**LOC107940310 Succinate dehydrogenase subunit 5, mitochondrial, Gossypium hirsutum**

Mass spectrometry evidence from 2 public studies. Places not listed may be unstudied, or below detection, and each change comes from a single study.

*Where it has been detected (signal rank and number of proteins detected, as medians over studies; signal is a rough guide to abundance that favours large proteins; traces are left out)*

- pollen, tetrad stage — no. 110 of 4400 (1 study)
- mature pollen — no. 140 of 4400 (1 study)
- pollen, binucleate microspore stage — no. 200 of 4500 (1 study)
- pollen, uninucleate microspore stage — no. 200 of 4400 (1 study)
- leaf — no. 190 of 3000 (1 study)
- pollen — no. 220 of 810 (1 study)